**Enpp2 – Autotaxin in Mus musculus**

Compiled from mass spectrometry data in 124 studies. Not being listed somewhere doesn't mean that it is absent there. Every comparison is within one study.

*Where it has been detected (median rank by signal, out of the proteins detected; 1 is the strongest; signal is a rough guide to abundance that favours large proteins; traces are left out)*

- cerebrospinal fluid — rank 7 of 900 (8 studies, middle half 6 to 9)
- brain endothelial cells — rank 320 of 4900 (4 studies, 150 to 650)
- urine — rank 120 of 600 (6 studies, 41 to 280)
- ascites — rank 220 of 1500 (2 studies, 180 to 260)
- nucleus pulposus — rank 500 of 4300 (1 study)
- amniotic fluid — rank 200 of 530 (1 study)
- forebrain — rank 900 of 7600 (1 study)
- blood serum — rank 310 of 840 (3 studies, 220 to 340)
- blood myeloid cells — rank 860 of 6000 (1 study)
- blood plasma — rank 410 of 900 (8 studies, middle half 330 to 470)
- microglia — rank 1500 of 7000 (3 studies, 420 to 4000)
- pancreatic islets — rank 2000 of 5900 (5 studies, 900 to 2700)
- cortex — rank 2300 of 6700 (1 study)
- cerebellum — rank 2900 of 6600 (5 studies, 540 to 3900)
- cerebral cortex — rank 3000 of 6900 (6 studies, 2200 to 4100)
- hippocampus — rank 2900 of 6600 (14 studies, middle half 2600 to 3700)
- kidney tubules — rank 2900 of 6100 (2 studies, 2800 to 2900)
- corpus callosum — rank 2700 of 5100 (2 studies, 2300 to 3100)
- forebrain excitatory neurons — rank 2800 of 4700 (1 study)
- brain — rank 3500 of 6700 (14 studies, middle half 2900 to 4100)
- astrocytes — rank 3500 of 6200 (1 study)
- epididymal white adipose tissue — rank 3700 of 6700 (2 studies, 3400 to 4000)
- calvaria — rank 3100 of 4600 (1 study)
- striatum — rank 4000 of 7800 (3 studies, 2900 to 5400)
- thalamus — rank 4400 of 8800 (1 study)
- gonadal adipose tissue — rank 3800 of 6400 (1 study)
- hepatoma cells — rank 4400 of 8600 (1 study)
- liver — rank 4600 of 8600 (6 studies, 2200 to 5600)
- prefrontal cortex — rank 4000 of 6300 (2 studies, 3700 to 4200)
- Hepa 1-6 cells — rank 4500 of 7800 (1 study)
- kidney — rank 4700 of 7400 (5 studies, 1700 to 5100)
- lung — rank 4700 of 7400 (2 studies, 3200 to 6200)
- retina — rank 4700 of 7300 (1 study)
- hypothalamus — rank 4600 of 7100 (3 studies, 3000 to 4900)
- subcutaneous adipose tissue — rank 5400 of 8700 (1 study)
- embryonic fibroblasts — rank 5500 of 8800 (1 study)
- visceral adipose tissue — rank 5800 of 8700 (1 study)

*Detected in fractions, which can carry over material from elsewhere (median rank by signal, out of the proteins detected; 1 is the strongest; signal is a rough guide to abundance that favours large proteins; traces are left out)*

- cerebrospinal fluid, depleted of abundant proteins — rank 3 of 220 (1 study)
- Melan-a cells, culture medium — rank 72 of 850 (1 study)
- Tm1 cells, culture medium — rank 120 of 940 (1 study)
- cancer-associated fibroblasts, culture medium — rank 280 of 3400 (1 study)
- MC3T3-E1 osteoblasts, extracellular vesicles — rank 140 of 650 (1 study)
- pancreatic cancer cells, culture medium — rank 530 of 2800 (1 study)
- astrocytes, culture medium — rank 800 of 3400 (1 study)

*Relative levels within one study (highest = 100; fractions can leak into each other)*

- septum 100, cerebellum 26, tectum 24, striatum 21, down to olfactory bulb 13

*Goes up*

- conditioned medium of lethally irradiated mouse 3T3-J2 fibroblast feeder cells; low-quality vs standard-quality feeder layer, medium at 16 h: 7-fold (n=3)
- brain of C57BL/6J mice; 4 weeks vs 1 week of age: 2-fold (n=9)
- mouse embryonic stem cells (E14TG2a) differentiated towards epiblast-like cells; 72 h of epiblast-like cell induction vs untreated: quantified only in 72 h (n=4)
- kidney of C57BL/6J mice; 4 weeks vs 1 week of age: 1.9-fold (n=10)
- liver of mice; CDAHFD vs regular chow: 1.9-fold (n=6)
- liver of male C57BL/6 mice; CCl4 vs olive oil control: 1.5-fold (n=3)
- liver of mice; high-fat diet vs normal chow diet: 1.6-fold (n=8)
- pancreas of mice; cerulein-induced acute pancreatitis vs sham: 2.1-fold (n=6)
- secretome of primary mouse neurons in culture; iRhom1 knockout vs wild type: 1.8-fold (n=6)

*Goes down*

- blood plasma of haptoglobin-knockout mice; 5 days after Trypanosoma brucei brucei infection vs before infection, in haptoglobin-knockout mice: 3.8-fold (n=4)
- cerebrospinal fluid of mice; A30P alpha-synuclein transgenic vs wild type, at 18 months of age: 1.5-fold (n=6)
- cerebrospinal fluid of mice; 18 months vs 3 months of age, A30P transgenic: 1.8-fold (n=6)
- medium conditioned for 24 h by gonadal white adipose tissue adipocytes from high-fat-diet-fed mice; medium from Atg7 knockout adipocytes vs medium from wild type adipocytes, both on high-fat diet: 4-fold (n=4)
- kidney of adult male C57BL/6 mice; sepsis-associated acute kidney injury vs sepsis without kidney injury, both 24 h after LPS: 2-fold (n=6)
- kidney of male mice; ischemia-reperfusion injury vs sham, both on control diet: 1.6-fold (n=3)
- liver of male C57BL/6 mice; NPLC0393 vs no NPLC0393, both with CCl4: 1.5-fold (n=3)
- liver of mice; liver-specific Lonp1 knockout vs wild type: 2-fold (n=3)
- allograft tumors of mouse melanoma cells grown in C57BL/6 mice; Ndufs4 knockout vs non-targeting control: 2.8-fold (n=4)
- conditioned medium of cultured pancreatic cancer cells derived from KPCP mouse tumors; BB94 vs DMSO: 1.8-fold (n=3)
- visceral white adipose tissue of adult male C57BL/6 mice; high-fat diet in low responders vs control diet: 4.5-fold (n=6)

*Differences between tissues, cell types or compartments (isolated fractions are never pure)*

- Mus musculus; isolated brain endothelial cells vs full brain tissue: 14-fold higher (n=4)
- Mus musculus; liver vs brain: 1.5-fold lower (n=2)